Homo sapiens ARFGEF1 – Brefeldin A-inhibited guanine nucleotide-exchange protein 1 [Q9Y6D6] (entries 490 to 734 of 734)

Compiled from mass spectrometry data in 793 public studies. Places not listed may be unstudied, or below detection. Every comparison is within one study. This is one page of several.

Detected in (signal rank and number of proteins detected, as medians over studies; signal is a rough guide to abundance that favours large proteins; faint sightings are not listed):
  A549-ACE2 cells (Homo sapiens with Severe acute respiratory syndrome-related coronavirus): rank 3300 of 5700 (1 study)
  leukemic stem/progenitor cells: rank 3900 of 7800 (1 study)
  2-cell embryo: rank 3400 of 6100 (1 study)
  DU145 cells: rank 3500 of 6200 (2 studies, 3400 to 3500)
  NCI-H2030 cells: rank 3300 of 5600 (2 studies, 2600 to 4000)
  iPSC-derived endothelial cells: rank 3600 of 6700 (1 study)
  OECM-1 cells: rank 3600 of 6700 (1 study)
  SK-N-BE(2)-C cells: rank 3000 of 4700 (1 study)
  EA.hy926 cells: rank 3900 of 7900 (2 studies, 3100 to 4700)
  liver metastasis: rank 3700 of 7000 (1 study)
  CD8+ CAR-T cells: rank 3500 of 6400 (1 study)
  thoracic aorta: rank 3700 of 6800 (1 study)
  SW620 cells: rank 3800 of 7300 (2 studies, 3500 to 4100)
  SW480 cells: rank 4000 of 7900 (5 studies, 3300 to 5600)
  A431 cells: rank 4000 of 8000 (2 studies, 3700 to 4300)
  H4 cells: rank 3300 of 5100 (1 study)
  colorectal adenoma: rank 3300 of 5200 (2 studies, 3200 to 3400)
  Huh7 cells (Homo sapiens with SARS coronavirus): rank 3700 of 6500 (1 study)
  mobilized peripheral blood CD34+ cells: rank 4200 of 8300 (1 study)
  hESC-derived organoids: rank 3900 of 7200 (1 study)
  KM12 cells: rank 3400 of 5500 (2 studies, 2700 to 4200)
  OVSAHO cells: rank 3300 of 5000 (1 study)
  A375R cells: rank 3500 of 5600 (1 study)
  AGS cells: rank 3400 of 5300 (3 studies, 2300 to 4900)
  coronary artery endothelial cells: rank 3300 of 4800 (1 study)
  HCT-15 cells: rank 3600 of 5400 (1 study)
  PSN1 cells: rank 4600 of 8900 (1 study)
  adrenal gland: rank 3900 of 6300 (3 studies, 2300 to 4900)
  T-REx-293 cells: rank 4200 of 7100 (2 studies, 3000 to 5300)
  brain organoids (Homo sapiens with Oropouche virus): rank 3600 of 5200 (1 study)
  gingival fibroblasts (Homo sapiens with Human alphaherpesvirus 1): rank 3600 of 5200 (1 study)
  medulloblastoma: rank 4400 of 7700 (2 studies, 3800 to 5000)
  cerebral cortex: rank 3900 of 6100 (2 studies, 3500 to 4300)
  luminal progenitor cells: rank 3900 of 5800 (1 study)
  BLM cells: rank 4500 of 7700 (1 study)
  telencephalic organoids: rank 4000 of 5900 (1 study)
  cultured adipocytes: rank 4000 of 6000 (1 study)
  astrocytes (Homo sapiens with Severe acute respiratory syndrome coronavirus 2): rank 3900 of 5600 (1 study)
  cervical squamous cell carcinoma cells: rank 4100 of 6300 (1 study)
  jejunal enteroids: rank 4300 of 6700 (1 study)
  HMy2.C1R cells: rank 4600 of 7700 (1 study)
  myocardium: rank 4100 of 6000 (1 study)
  articular chondrocytes: rank 4500 of 7200 (1 study)
  iPSC-derived midbrain dopaminergic neurons: rank 4400 of 6800 (2 studies, 3700 to 5000)
  HEK293 Flp-In cells: rank 5000 of 8400 (1 study)
  medulloblastoma tumor: rank 5000 of 8300 (1 study)
  skin tumor: rank 4500 of 6500 (1 study)
  OV231 cells: rank 4800 of 7200 (1 study)
  Flp-In T-REx 293 cells: rank 5200 of 8300 (1 study)
  BE(2)-C cells: rank 5000 of 7400 (1 study)

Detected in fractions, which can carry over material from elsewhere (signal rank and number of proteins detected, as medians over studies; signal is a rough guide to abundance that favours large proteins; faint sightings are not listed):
  fibroblasts, cytosol: rank 390 of 6100 (1 study)
  fibroblasts, cytosol (Homo sapiens with Murine respirovirus): rank 390 of 5900 (1 study)
  metastatic melanoma tissue, extracellular vesicles: rank 500 of 6000 (1 study)
  RT4 cells, amyloid fraction: rank 280 of 1300 (1 study)
  plasma cells, cell surface: rank 510 of 3500 (1 study)
  SHEP21N cells, membranes: rank 620 of 3200 (1 study)
  MDA-MB-231 cells, mitochondria: rank 600 of 2100 (1 study)
  MCF-7 cells, extracellular vesicles: rank 580 of 2000 (1 study)
  naive pluripotent stem cells, chromatin: rank 1100 of 5600 (1 study)
  fibroblasts, organelles (Homo sapiens with Murine respirovirus): rank 1200 of 6700 (1 study)
  HEK293 cells, polysome fractions 9-10: rank 780 of 2900 (1 study)
  fibroblasts, organelles: rank 1200 of 6700 (1 study)
  nasal epithelial cells, mucus: rank 1200 of 4000 (1 study)
  Huh7 cells, cytoplasm: rank 1500 of 5700 (1 study)

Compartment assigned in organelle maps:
  cytosol: HEK293 cells, THP-1 cells, iNeurons, A549 cells
  cytosol, including cytoskeleton: HCC827 cells, MCF7 cells
  nucleus: CFBE41o- cells

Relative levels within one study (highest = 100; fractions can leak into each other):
  ABC-1 cells 100, PC-3 cells 42, RERF-LC-KJ cells 4
  HCC1569 cells 100, HCC1954 cells 86, SK-BR-3 cells 76, BT-549 cells 73, down to LCC2 cells 44
  HCC1419 cells 100, T47D cells 100, HCC1143 cells 72, HCC38 cells 71, down to SUM149PT cells 49
  induced pluripotent stem cells 100, foreskin fibroblasts 60, embryoid bodies 55
  induced pluripotent stem cells 100, HT-29 cells 53, RKO cells 51
  KG-1 cells 100, MOLM-13 cells 69, MM1 cells 65, OCI-AML3 cells 59, down to U-937 cells 26
  RCH-ACV cells 100, SUP-B15 cells 83, 697 cells 81, KOPN-8 cells 77, down to A3 cells 38
  TT cells 100, COR-L24 cells 94, SU.86.86 cells 43, KYSE-270 cells 28
  embryonic stem cells 100, 2102Ep cells 67, foreskin fibroblasts 10
  NUGC cells 100, HFE cells 50
  CAL-33 cells 100, Jurkat cells 73, SK-N-AS cells 61, HEK293T cells 38
  RPE1 cells 100, U2OS cells 97, HEK293T cells 68, HCT116 cells 50
  PLC/PRF/5 cells 100, Huh7 cells 68, HuH-6 cells 68, HepG2 cells 56, down to SNU-387 cells 20
  MCF7 cells 100, LPS141 cells 92, NCI-H2030 cells 66, A431 cells 61, down to BLM cells 37
  Panc 10.05 cells 100, PANC-1 cells 50, AsPC-1 cells 48, HPAC cells 39, down to MIA PaCa-2 cells 18
  RKO cells 100, GAMG cells 72, LNCaP cells 49, Jurkat cells 45, down to MCF7 cells 6
  PLC/PRF/5 cells 100, Huh7 cells 68, Huh-6 cells 68, PH5CH-LTm cells 59, down to SNU-387 cells 20
  JHOC-5 cells 100, CaOV3 cells 96, NIH:OVCAR-3 cells 79, KURAMOCHI cells 78, down to A2780 cells 38
  fractions of neural stem cells: cytosol 100, whole 78, nucleus 19
  fractions of HEK293T cells: whole 100, microsomes 60, REEP5-positive ER membrane vesicles 41
  fractions of HEK293T cells: SEC61b-positive ER membrane vesicles 100, microsomes 37, whole 36

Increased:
  human 22Rv1 prostate cancer cells vs human RWPE-1 benign prostate epithelial cells | 22Rv1 prostate cancer cells vs benign RWPE-1 cells, both in MEM | 2x (n=3)
  surgically resected breast tissue from patients with triple-negative breast cancer | triple-negative breast tumor vs matched adjacent non-tumor tissue | 1.8x (n=9)
  human BT-549 breast cancer cells vs human MCF-10A breast epithelial cells | BT-549 triple-negative breast cancer cells vs non-tumorigenic MCF-10A cells | 2.2x (n=9)
  human Calu-3 cells | SARS-CoV-2 infection (24 h) vs mock | 1.8x (n=3)
  microdissected parenchymal regions of pancreas from pancreatic ductal adenocarcinoma patients | neoplastic parenchyma vs histologically healthy acinar parenchyma | 1.6x (n=9)
  extracellular vesicles from human HEK-293T cells | TSPAN3 overexpression vs CD63 overexpression | 3.1x (n=3)
  human HFFF-TERT fibroblasts, cell-surface glycoprotein enrichment | vaccinia virus infection (18 h) vs mock | 1.9x (n=2)
  human HT-1080 fibrosarcoma cells | miR-940 overexpression vs control pre-miR transfection | 1.5x (n=4)
  human HT-1080 cells | PSTK knockout vs wild type | 1.6x (n=5)
  human HT-29 colorectal adenocarcinoma cells | 50 µM mitragynine (24 h) vs DMSO vehicle | 1.9x (n=5)
  small extracellular vesicles from the supernatant of human iPSC-derived astrocytes | JC polyomavirus infection (day 21) vs mock infection | 2.1x (n=4)
  small extracellular vesicles from the supernatant of human iPSC-derived astrocytes | JC polyomavirus infection (day 28) vs mock infection | 1.9x (n=4)
  human jejunal enteroids derived from adult stem cells | basal-out suspension culture vs Matrigel culture, both in differentiation medium for 6 days | 1.9x (n=4)
  human jejunal enteroids derived from adult stem cells | apical-out suspension culture vs Matrigel culture, both in differentiation medium for 6 days | 1.9x (n=4)
  human K029A melanoma cells | pitavastatin (24 h) vs DMSO, in BRAF-inhibitor resistant cells | 1.6x (n=3)
  liver tissue from patients with hepatocellular carcinoma | hepatocellular carcinoma tumor vs adjacent non-tumor tissue | 3.3x (n=124)
  human LUHMES cells differentiated towards neurons in culture | day 15 of differentiation vs day 0, wild type | 1.9x (n=3)
  human MCF7 breast cancer cells | long-term estrogen-deprived (LTED) vs parental, both serum-starved and unstimulated | 1.5x (n=3)
  human MCF7 breast cancer cells | long-term estrogen-deprived (LTED) cells in their own estrogen-free medium vs parental cells in normal medium | 1.9x (n=3)
  human MCF7 breast cancer cells | long-term estrogen deprivation vs parental regular medium | 2.1x (n=3)
  human MDA-MB-231 breast cancer cells vs human MCF-10A breast epithelial cells | MDA-MB-231 triple-negative breast cancer cells vs non-tumorigenic MCF-10A cells | 1.8x (n=9)
  human MDA-MB-231 triple-negative breast cancer cells | radioresistant vs parental (radiosensitive) | 2x (n=3)
  primary human myotubes differentiated in culture from skeletal muscle myoblasts in serum-free medium | IGF1 supplementation vs none, day 3 of differentiation | 1.5x (n=4)
  primary human myotubes differentiated in culture from skeletal muscle myoblasts in serum-free medium | IGF1 supplementation vs none, day 8 of differentiation | 1.6x (n=4)
  primary human myotubes differentiated in culture from skeletal muscle myoblasts in serum-free medium | IGF1 supplementation vs none, day 10 of differentiation | 1.9x (n=4)
  primary human myotubes differentiated in culture from skeletal muscle myoblasts in serum-free medium | day 10 vs day 1 of differentiation, with IGF1 | 1.5x (n=4)
  human NCI-H510 small cell lung cancer cells with doxycycline-inducible ONECUT2 | ONECUT2 induction with doxycycline vs uninduced | 4.2x (n=4)
  pancreatic cells differentiated in vitro from human embryonic stem cell line HUES8 | day 59 duct-like organoids vs day 13 pancreatic progenitors | 1.3x (n=3)
  human PC3 prostate cancer cells vs human RWPE-1 benign prostate epithelial cells | PC3 prostate cancer cells vs benign RWPE-1 cells, both in MEM | 1.9x (n=3)
  human SH-SY5Y neuroblastoma cells | retinoic acid (7 days) vs vehicle | quantified only in RA 7 d (n=3)
  sonicate fluid from arthroplasty components removed at revision surgery from people | periprosthetic joint infection vs non-infectious arthroplasty failure | 2x (n=24)

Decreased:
  human ASC/TERT1 adipose-derived mesenchymal stem cells carrying an empty vector | osteogenic induction for 14 days vs growth medium (day 0), mock control cells | 1.6x (n=3)
  primary human brain astrocytes cultured from healthy cortical tissue | HIV-1 and SARS-CoV-2 co-infection vs mock | 1.4x (n=3)
  primary B cells isolated from human peripheral blood and cultured | EBV infection (4 days) vs uninfected | 1.4x (n=3)
  primary B cells isolated from human peripheral blood and cultured | EBV infection (7 days) vs uninfected | 1.4x (n=3)
  primary B cells isolated from human peripheral blood and cultured | EBV infection (14 days) vs uninfected | 1.4x (n=3)
  primary B cells isolated from human peripheral blood and cultured | EBV infection (28 days) vs uninfected | 1.3x (n=3)
  brain tissue from human donors | c9+FTLD-TDP vs healthy control | 2.3x (n=10)
  10-week cortical organoids differentiated from human induced pluripotent stem cells vs human induced pluripotent stem cells (UCLiOO017-A-1 line) | cortical organoids (IDMA medium) vs undifferentiated iPSCs | 1.8x (n=3)
  10-week cortical organoids differentiated from human induced pluripotent stem cells vs human induced pluripotent stem cells (UCLiOO017-A-1 line) | cortical organoids (BrainPhys medium) vs undifferentiated iPSCs | 1.6x (n=3)
  human neocortex-derived neuroepithelial stem cell cultures | 120 days of differentiation vs undifferentiated stem cells | 3.1x (n=2)
  embryoid bodies differentiated from human hi12 iPSCs vs human hi12 induced pluripotent stem cells | embryoid bodies vs iPSCs | 1.8x (n=3)
  frontal cortex tissue homogenates from human donors | cerebral amyloid angiopathy vs non-demented controls (Braak 0-3) | 1.6x (n=5)
  human HCC827 lung adenocarcinoma cells | gefitinib-resistant HCC827/GR vs parental HCC827 | 2.2x (n=3)
  human induced pluripotent stem cells undergoing hepatogenic differentiation | day 20 of HC3X differentiation vs day 0 undifferentiated | 1.7x (n=4)
  hepatic progenitor cells (day 9 of differentiation) derived from human embryonic stem cells | HNF4A DNA-binding domain deletion vs wild type, at day 9 | 1.6x (n=4)
  human iPSC-derived NGN2-induced glutamatergic neurons | differentiation time point 10 vs time point 1 | 2.2x (n=2)
  H9 human embryonic stem cells differentiating into induced neurons by NGN2 induction | day 1 vs day 0 of neuronal differentiation | 1.4x (n=2)
  H9 human embryonic stem cells differentiating into induced neurons by NGN2 induction | day 2 vs day 0 of neuronal differentiation | 1.6x (n=2)
  H9 human embryonic stem cells differentiating into induced neurons by NGN2 induction | day 4 vs day 0 of neuronal differentiation | 1.6x (n=2)
  H9 human embryonic stem cells differentiating into induced neurons by NGN2 induction | day 6 vs day 0 of neuronal differentiation | 2.2x (n=2); this study has 3 more such comparisons
  human iPSC-derived NGN2-induced glial-free excitatory neurons (igNeurons) differentiated from iPSCs | 9 days of differentiation vs undifferentiated iPSCs | 1.6x (n=3)
  human iPSC-derived NGN2-induced glial-free excitatory neurons (igNeurons) differentiated from iPSCs | day 40 neurons vs undifferentiated iPSCs | 1.8x (n=3)
  human ChiPS4 induced pluripotent stem cells | ML792 (400 nM, 48 h) vs DMSO vehicle | 1.8x (n=4)
  human iPSC-derived cardiomyocytes | day 60 vs day 5 of maturation, wild type | 2.8x (n=3)
  human KOLF2.1J iPSCs differentiated into neurons in culture | day 3 of neuronal differentiation vs undifferentiated iPSCs | 1.7x (n=5)
  human NGN3-inducible iPSC-derived neurons (NGN3m line) differentiated in culture | day 5 vs day 0 of doxycycline-induced NGN3 differentiation | 1.5x (n=3)
  human Ff-I01 iPSCs differentiated into hepatocyte-like cells in 2D culture | day 4 of differentiation vs day 0 iPSCs | 2.4x (n=2)
  human Ff-I01 iPSCs differentiated into hepatocyte-like cells in 2D culture | day 7 of differentiation vs day 0 iPSCs | 3.3x (n=3)
  human Ff-I01 iPSCs differentiated into hepatocyte-like cells in 2D culture | day 9 of differentiation vs day 0 iPSCs | 2.3x (n=3)
  human Ff-I01 iPSCs differentiated into hepatocyte-like cells in 2D culture | day 11 of differentiation vs day 0 iPSCs | 1.6x (n=3)
  human K029A melanoma cells | chronic BRAF-inhibitor resistant vs parental, both DMSO-treated | 1.5x (n=3)
  human K029A melanoma cells | pitavastatin plus GGPP vs pitavastatin alone, in BRAF-inhibitor resistant cells | 1.4x (n=3)
  3D neural stem cell spheroids derived from human SBAD2 iPSCs by neural induction vs human SBAD2 induced pluripotent stem cells | day 21 neural stem cells vs day 0 iPSCs | 1.6x (n=5)
  in vitro differentiated human SGBS adipocytes | 10 µM TBBPA vs DMSO (8 days) | 1.7x (n=4)
  human pluripotent stem cells differentiating into cerebral organoids | 8 days vs 0 min of differentiation | 1.3x (n=4)

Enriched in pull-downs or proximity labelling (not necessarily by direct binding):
  streptavidin pull-downs from human A2780 ovarian cancer cells expressing mycBirA* | mycBirA*-Rab11a vs mycBirA* alone | quantified only in Rab11a (n=4)
  streptavidin pull-downs of BioID-labelled proteins from human Flp-In T-REx 293 cells | PIH1D1 BioID vs EGFP BioID, with FBS | quantified only in PIH1D1 FBS (n=3)
  streptavidin pull-downs of BioID-labelled proteins from human Flp-In T-REx 293 cells | RPAP3 BioID vs EGFP BioID, with FBS | quantified only in RPAP3 FBS (n=3)
  streptavidin pull-downs of BioID-labelled proteins from human Flp-In T-REx 293 cells | UXT BioID vs EGFP BioID, with FBS | quantified only in UXT FBS (n=3)
  Sec61b pull-downs from human HEK293 cells | wild-type Sec61b pull-down vs control pull-down | quantified only in Sec61b WT (n=2)
  Sec61b pull-downs from human HEK293 cells | wild-type Sec61b pull-down with ER stress-inducing drug vs control pull-down | quantified only in Sec61b WT + drug (n=2)
  APEX2 proximity-labelling streptavidin pull-downs from human HEK293 Flp-In T-REx cells | APEX2-ULK1 vs APEX2 alone, both with non-targeting siRNA | 4.2x (n=3)
  APEX2 proximity-labelling streptavidin pull-downs from human HEK293 Flp-In T-REx cells | APEX2-ULK1 vs APEX2 alone, both with FIP200 siRNA | 2.6x (n=3)
  anti-GFP BiCAP pull-downs from human HEK293T cells co-expressing V1 and V2 constructs | FAM134B BiCAP pull-down vs control vector pull-down, both with Torin 1 | quantified only in FAM134B Torin (n=3)
  anti-AAK1 immunoprecipitates from human hTERT RPE1 cells | anti-AAK1 IP from wild-type vs AAK1 knockout cells | 5.8x (n=4)
  anti-FLAG pull-downs from human Huh7 cells expressing FLAG-tagged dengue virus envelope protein | E273T envelope pull-down vs control pull-down | 8.4x (n=3)
  GFP-Trap pull-downs from lentivirally transduced human HUVECs | mEGFP-SEC22B pull-down vs mEGFP alone pull-down | 7.6x (n=3)
  anti-FLAG pull-downs from human MDA-MB-231 cells | Flag-UBL3 pull-down vs Flag empty vector | quantified only in Flag-UBL3 (n=3)
  streptavidin pull-downs of biotinylated proteins from human MRC-5/hTERT lung fibroblasts expressing TurboID fusions | IFNAR1-TurboID vs Lyn11-GFP-TurboID, no IFN-α2 | quantified only in IFNAR1 0 min (n=2)
  streptavidin pull-downs of biotinylated proteins from human MRC-5/hTERT lung fibroblasts expressing TurboID fusions | IFNAR1-TurboID vs Lyn11-GFP-TurboID, both with IFN-α2 for 20 min | quantified only in IFNAR1 20 min (n=3)
  streptavidin pull-downs of biotinylated proteins from human MRC-5/hTERT lung fibroblasts expressing TurboID fusions | IFNAR1-TurboID vs Lyn11-GFP-TurboID, both with IFN-α2 for 60 min | quantified only in IFNAR1 60 min (n=3)
  streptavidin pull-downs of biotinylated proteins from human MRC-5/hTERT lung fibroblasts expressing TurboID fusions | IFNAR2-TurboID vs Lyn11-GFP-TurboID, no IFN-α2 | quantified only in IFNAR2 0 min (n=3); this study has 2 more such comparisons
  anti-HSP27 immunoprecipitations from human PC-3 prostate cancer cells | HSP27 immunoprecipitation vs beads-only control | 6x (n=3)
  anti-Flag pull-downs from human SW620 colorectal cancer cells | SLAP-Flag pull-down vs control pull-down | 4.4x (n=3)
  APEX2 proximity-labelling streptavidin pull-downs from human U2OS Flp-In T-REx cells expressing mitochondria-anchored FRB-FIS1 | APEX2-ULK1 wild type vs APEX2 alone, both tethered to mitochondria | 3.8x (n=3)
  streptavidin pull-downs from human U87MG glioma cells | surface-biotinylated capture vs control capture, normoxia | 4.3x (n=3)
  streptavidin pull-downs from human U87MG glioma cells | endocytosed biotinylated capture vs control capture, normoxia | 3.2x (n=3)
  streptavidin pull-downs of biotinylated proteins from human umbilical vein endothelial cells (HUVEC) | Rab27a-APEX2 pull-down vs NES-APEX2 pull-down | 2.6x (n=3)

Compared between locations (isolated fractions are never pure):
  Homo sapiens | embryonal carcinoma cells vs foreskin fibroblasts | 5.8x higher (n=3)
  Homo sapiens A549 cells | late vs early endosomes, infected without amphotericin B | 1.7x higher (n=3)
  Homo sapiens CD4+ T cells | nucleus vs cytosol, resting cells | 4.9x lower (n=3)
  Homo sapiens CD4+ T cells | membrane/organelle fraction vs cytosol, resting cells | 3.4x lower (n=3)
  Homo sapiens | embryonic stem cells vs foreskin fibroblasts | 7x higher (n=3)
  Homo sapiens | fibroblasts vs embryonic stem cells | 1.9x lower (n=3)
  Homo sapiens | fibroblasts vs iPSCs | 1.6x lower (n=3)
  Homo sapiens | foreskin fibroblasts vs HS980 embryonic stem cells | 1.4x lower (n=3)
  human HEK293T cells expressing cleavable epitope-tagged REEP5 | microsomes vs cell lysate | 1.7x lower (n=3)
  Homo sapiens | HT-29 cells vs iPSCs | 1.8x lower (n=3)
  Homo sapiens | hiPS cells vs HEK293 cells, both carrying inducible KRAB-dCas9 | 8.6x higher (n=3)
  Homo sapiens iPSC-derived cortical neurons | neurites vs somata, wild-type ZNF804A | 2x higher (n=5)
  Homo sapiens | KURAMOCHI vs OVSAHO cells | 1.6x higher (n=6)
  Homo sapiens | low-density vs normal-density neutrophils, both from G-CSF-treated donors | 2.9x higher (n=6)
  human neural stem cells | nucleus vs whole cell input | 4.2x lower (n=4)
  human neural stem cells | nucleus vs cytosol | 5.4x lower (n=4)
  Homo sapiens | stroma vs tumor epithelium | 2.3x lower (n=15)
  Homo sapiens | RKO cells vs iPSCs | 1.9x lower (n=3)

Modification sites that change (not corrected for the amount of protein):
  S1079 phosphorylation (Q9Y6D6): human 59M ovarian cancer cells | CT45 siRNA vs control siRNA, carboplatin | 2.2x lower (n=4)
  S1079 phosphorylation (Q9Y6D6): human BL-2 Burkitt lymphoma cells | 30 min anti-IgM stimulation vs unstimulated, both with DMSO solvent | 1.5x higher (n=2)
  S1079 phosphorylation (Q9Y6D6): human HaCaT cells | 10% serum (10 min) vs untreated | 12x higher (n=4)
  S1079 phosphorylation (Q9Y6D6): human HEK293 cells | 14H SGK inhibitor vs DMSO, both with IGF1 | 2.5x lower (n=3)
  S1079 phosphorylation (Q9Y6D6): human MCF7 breast cancer cells | long-term oestrogen deprivation (LTED) vs estradiol-supplemented wild type | 5.1x higher (n=3)
  S1079 phosphorylation (Q9Y6D6): human RPE1 epithelial cells | DYRK1B-SFB overexpression (doxycycline, 36 h) vs DYRK1B control line | 1.4x higher (n=2)
  S1079 phosphorylation (Q9Y6D6): human skin-derived mast cells cultured from skin | SCF (8 min) vs untreated | quantified only in SCF 8 min (n=3)
  S1555 phosphorylation (Q9Y6D6): human BL-2 Burkitt lymphoma cells | 30 min anti-IgM stimulation vs unstimulated, both with DMSO solvent | 1.5x higher (n=2)
  S1555 phosphorylation (Q9Y6D6): human DLD-1 cells | 10% serum (10 min) vs untreated | 2.1x higher (n=4)
  S1555 phosphorylation (Q9Y6D6): human HaCaT cells | 10% serum (10 min) vs untreated | 3x higher (n=4)
  S1555 phosphorylation (Q9Y6D6): human skin-derived mast cells cultured from skin | SCF (8 min) vs untreated | quantified only in SCF 8 min (n=3)
  S1555 phosphorylation (Q9Y6D6): human skin-derived mast cells cultured from foreskin tissue | SCF (8 min) vs untreated | quantified only in SCF 8 min (n=3)
  S1566 phosphorylation (Q9Y6D6): human H1944 lung adenocarcinoma cells grown after hormone deprivation | hydrocortisone (2.75 µM, 48 h) vs vehicle | 3.5x higher (n=3)
  S1566 phosphorylation (Q9Y6D6): human HCT116 cells | Salmonella infection for 2 h vs 30 min | 1.6x higher (n=3)
  S1566 phosphorylation (Q9Y6D6): human OVCAR5 ovarian cancer cells | cisplatin for 24 h vs untreated, V5 control cells | 1.6x lower (n=4)
  S1566 phosphorylation (Q9Y6D6): human SH-SY5Y neuroblastoma cells, serum-starved for 4 h | insulin (10 nM, 15 min) vs unstimulated | 2.9x lower (n=5)
  S1566 phosphorylation (Q9Y6D6): human SH-SY5Y neuroblastoma cells, serum-starved for 4 h | 1Ins analog (10 nM, 15 min) vs unstimulated | 2.3x lower (n=6)
  S1566 phosphorylation (Q9Y6D6): human skin-derived mast cells cultured from skin | SCF (8 min) vs untreated | 2x lower (n=3)
  S1566 phosphorylation (Q9Y6D6): human skin-derived mast cells cultured from skin | SCF (30 min) vs untreated | 2.3x lower (n=3)
  S1566 phosphorylation (Q9Y6D6): human skin-derived mast cells cultured from foreskin tissue | SCF (8 min) vs untreated | 2x lower (n=3)
  S1566 phosphorylation (Q9Y6D6): human skin-derived mast cells cultured from foreskin tissue | SCF (30 min) vs untreated | 2.3x lower (n=3)
  S1569 phosphorylation (Q9Y6D6): human 59M ovarian cancer cells | CT45 siRNA vs control siRNA, carboplatin | 1.6x lower (n=4)
  S1569 phosphorylation (Q9Y6D6): washed blood platelets from healthy adult volunteers | CRP-XL (10 µg/ml, 5 min) vs resting | 3x lower (n=5)
  S1569 phosphorylation (Q9Y6D6): human coronary artery endothelial cells in culture | VEGFA (15 min) vs untreated | 2x lower (n=4)
  S1569 phosphorylation (Q9Y6D6): human HaCaT cells | 10% serum (10 min) vs untreated | 1.5x lower (n=4)
  S1569 phosphorylation (Q9Y6D6): human HCT116 cells | Salmonella infection for 2 h vs 30 min | 1.5x higher (n=3)
  S1569 phosphorylation (Q9Y6D6): human RPE1 epithelial cells | DYRK1B-SFB overexpression (doxycycline, 36 h) vs DYRK1B control line | 1.7x lower (n=2)
  S1569 phosphorylation (Q9Y6D6): differentiated human SGBS adipocytes at day 12 | 2 µM rosiglitazone vs solvent control | 2.6x higher (n=4)
  S1569 phosphorylation (Q9Y6D6): differentiated human SGBS adipocytes at day 12 vs human SGBS preadipocytes | differentiated adipocytes (solvent) vs preadipocytes | 3.2x higher (n=4)
  S1569 phosphorylation (Q9Y6D6): human skin-derived mast cells cultured from skin | SCF (8 min) vs untreated | 1.9x lower (n=3)
  S1569 phosphorylation (Q9Y6D6): human skin-derived mast cells cultured from foreskin tissue | SCF (8 min) vs untreated | 1.9x lower (n=3)
  S1569 phosphorylation (Q9Y6D6): human SW837 colorectal cancer cells | MRTX1257 (72 h) vs DMSO | 1.5x lower (n=4)
  S1580 phosphorylation (Q9Y6D6): human cardiac myocytes (HCM) in culture | 10% serum (10 min) vs untreated | 2.2x higher (n=4)
  S234 phosphorylation (Q9Y6D6): human BT-474 cells | 10% serum (10 min) vs untreated | 1.8x higher (n=4)
  S394 phosphorylation (Q9Y6D6): human U251 glioblastoma cells | 10 µM ALGERNON (72 h) vs untreated | 2.9x lower (n=4)
  S396 phosphorylation (Q9Y6D6): human RPE1 epithelial cells | DYRK1B-SFB overexpression (doxycycline, 36 h) vs DYRK1B control line | 1.4x lower (n=2)
  S397 phosphorylation (Q9Y6D6): washed blood platelets from healthy adult volunteers | CRP-XL (10 µg/ml, 5 min) vs resting | 1.3x higher (n=5)
  S397 phosphorylation (Q9Y6D6): human cardiac myocytes (HCM) in culture | 10% serum (10 min) vs untreated | 300x higher (n=4)
  S397 phosphorylation (Q9Y6D6): human OVCAR5 ovarian cancer cells | cisplatin for 24 h vs untreated, V5 control cells | 2.7x higher (n=4)
  S397 phosphorylation (Q9Y6D6): human OVCAR5 ovarian cancer cells | cisplatin for 24 h vs untreated, V5-CT45 cells | 3.2x higher (n=4)
  S397 phosphorylation (Q9Y6D6): human retinal pigment epithelial cells | USP7 inhibitor (2 h) vs untreated | 1.6x lower (n=3)
  S397 phosphorylation (Q9Y6D6): human retinal pigment epithelial cells | USP7 inhibitor (4 h) vs untreated | 1.8x lower (n=2)
  S410 phosphorylation (Q9Y6D6): human U251 glioblastoma cells | 10 µM ALGERNON (72 h) vs untreated | 2.1x higher (n=4)
  S52 phosphorylation (Q9Y6D6): human retinal pigment epithelial cells | okadaic acid vs untreated | 1.5x lower (n=3)
  S52 phosphorylation (Q9Y6D6): human skin-derived mast cells cultured from skin | SCF (30 min) vs untreated | 3.2x lower (n=3)
  S52 phosphorylation (Q9Y6D6): human skin-derived mast cells cultured from foreskin tissue | SCF (30 min) vs untreated | 3.2x lower (n=3)
  S52 phosphorylation (Q9Y6D6): human pluripotent stem cells differentiating into cerebral organoids | 4 days vs 0 min of differentiation | 1.4x lower (n=4)
  S52 phosphorylation (Q9Y6D6): human pluripotent stem cells differentiating into cerebral organoids | 8 days vs 0 min of differentiation | 1.6x lower (n=4)
  T891 and/or T894 phosphorylation (Q9Y6D6): left ventricle myocardium of adult humans | advanced heart failure vs non-failing control | 1.5x higher (n=8)
  Y662 phosphorylation (Q9Y6D6): washed blood platelets from healthy adult volunteers | CRP-XL (10 µg/ml, 5 min) vs resting | 2.1x higher (n=5)